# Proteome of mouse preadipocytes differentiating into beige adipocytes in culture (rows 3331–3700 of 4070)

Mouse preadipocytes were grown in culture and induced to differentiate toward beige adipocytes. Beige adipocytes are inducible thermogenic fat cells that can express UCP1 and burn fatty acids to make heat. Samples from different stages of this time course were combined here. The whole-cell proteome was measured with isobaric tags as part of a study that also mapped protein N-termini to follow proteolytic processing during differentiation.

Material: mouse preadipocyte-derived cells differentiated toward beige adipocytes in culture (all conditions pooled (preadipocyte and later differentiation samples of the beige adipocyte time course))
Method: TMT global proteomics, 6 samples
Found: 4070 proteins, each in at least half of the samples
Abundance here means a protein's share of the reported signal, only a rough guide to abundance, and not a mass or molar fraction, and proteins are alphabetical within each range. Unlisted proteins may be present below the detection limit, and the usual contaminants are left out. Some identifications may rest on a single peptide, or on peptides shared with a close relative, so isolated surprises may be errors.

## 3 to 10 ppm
Abcf2
Abhd15
Acbd4
Aco1
Actbl2
Actl7b
Afmid
Agpat4
Ahcy
Aldh16a1
Aldh1a1
Anapc1
Ankrd40
Ano10
Apol9b
Arhgap1
Arhgap12
Arhgap24
Arhgap5
Arhgef11
Arhgef5
Arid4a
Ass1
Atf2
Atl2
Atm
Atp13a1
Atrip
Atxn10
Aurkb
Axin1
Baz1a
Bbc3
Bcar3
Bcat2
Bcor
Bid
Bltp3a
Cacfd1
Camk1
Capn6
Cbll1
Cbr2
Ccdc167
Ccdc186
Ccdc77
Ccnl2
Cd248
Cd47
Cdan1
Cdca7
Cdk2
Cdk9
Cenpc
Cep78
Cfap97
Cidec
Clca3a1
Clock
Copb1
Cops6
Coq7
Cox15
Cpsf3
Csk
Cspp1
Ctbs
Dab2
Dars2
Dck
Dctn5
Ddx18
Ddx23
Ddx27
Dennd2a
Dennd2b
Depdc5
Dgcr8
Dhcr7
Dhx58
Dipk2a
Dmwd
Dnajc28
Dnal4
Dnph1
Dop1b
Dph2
Dpm1
Dpm3
Dpy19l1
Drg2
Dsn1
Dusp19
Ebna1bp2
Edc4
Edem1
Egfl7
Ehbp1
Ehhadh
Eif1a
Eif2s3x
Eif3h
Eif4a3
Eme1
Eml1
Enpp3
Eogt
Epc1
Ercc5
Erlec1
Errfi1
Etv3
Evi5l
Faf1
Fam185a
Farsb
Fcho2
Fosl2
Foxj2
Frmd4a
Gabarap
Galns
Gcdh
Gh1
Gle1
Glyr1
Gmfb
Gmppa
Gnai3
Gnaz
Gnb1
Gng5
Gnl2
Gnpnat1
Gpatch1
Gpc6
Gps2
Gpsm2
Gpt2
Gpx1
Gstm2
H3-3a
Hdac6
Hdac7
Herc6
Higd1a
Hip1
Hmgb3
Hsd17b8
Hspa12a
Htra1
Ifi205a
Ift27
Ift88
Igfbp4
Il1rn
Il6st
Insr
Irak1
Irf2bpl
Irf9
Isg20
Itgav
Jade3
Junb
Kat7
Kdm1b
Kdm6b
Kiaa1549
Kif21a
Kif23
Kmt2c
Kpna2
Kpnb1
Lage3
Lats1
Lix1l
Lrpprc
Lrrc40
Lsm2
Luc7l3
Lyar
Magi3
Map2
Map6
Mapre2
Marcks
Mark3
Mcrs1
Mdm1
Metap2
Mettl14
Mfn2
Mga
Mindy4
Mocs2
Mov10
Mrnip
Mrpl10
Mrpl11
Mrps30
Mtcl2
Naa35
Naa40
Napg
Ncoa7
Nde1
Ndufa1
Nenf
Nhp2
Nln
Nmi
Notch1
Npc1
Nsd2
Ntn1
Nufip1
Nup133
Nxt2
Ocrl
Ogt
Opa1
Osbpl1a
Otub1
P3h3
Paip1
Pak1
Pank2
Papss1
Parp14
Parva
Pcbp3
Pcdh7
Pcolce2
Pdcd2
Pes1
Pex1
Phf14
Phkb
Plcd3
Plekhg3
Pms1
Polr2j
Ppa2
Ppan
Ppm1a
Ppm1g
Ppp1r37
Ppp1r3f
Ppp4r2
Ppp6r1
Prkcd
Prr14l
Prune1
Psat1
Psmb5
Ptgr2
Ptpa
Ptpn21
Pwwp3a
pyhinA
Pym1
Q8K2W9
R3hdm2
Rab11fip1
Rab11fip2
Rab14
Rangap1
Rapgef1
Rcor3
Refbp2
Rflnb
Rgn
Rhot1
Rnf220
Rnps1
rp9
Rps6ka5
Rragc
Rras2
Rrm2
Rrp36
Rrp7a
Rsrp1
Rsu1
Runx2
Sacs
Sars2
Scaper
Scly
Sec24b
Secisbp2l
Selenoo
Setx
Sf3b4
Sgo2a
Sh3d19
Sh3rf1
Shb
Shq1
Slc27a3
Slc39a7
Smad1
Smc6
Smg1
Smug1
Snrpd1
Sntb2
Snx4
Spin1
Src
Srebf1
Srpx2
Ssr3
Steap3
Stk10
Stx12
Sympk
Taf8
Tank
Tapbp
Tbc1d10b
Tbcd
Tbl1xr1
Tdrd7
Tfip11
Thap11
Thoc1
Tlk2
Tm9sf3
Tmed2
Tmed5
Tmem129
Tmem131
Tmub2
Tnfrsf1a
Tnip1
Tnrc6c
Tomm22
Tp53bp2
Trappc11
Trip4
Ttk
Uba6
Uba7
Usp10
Usp16
Usp24
Utp11
Vhl
Wdr43
Wdr48
Wdr77
Wnt2
Wwc2
Wwp2
Ybey
Yipf3
Zbtb33
Zcchc8
Zcchc9
Zfp512b
Zfp91
Zfyve19
Zhx2
Zmym2
Znf277
Znf281
Znf622
Zswim9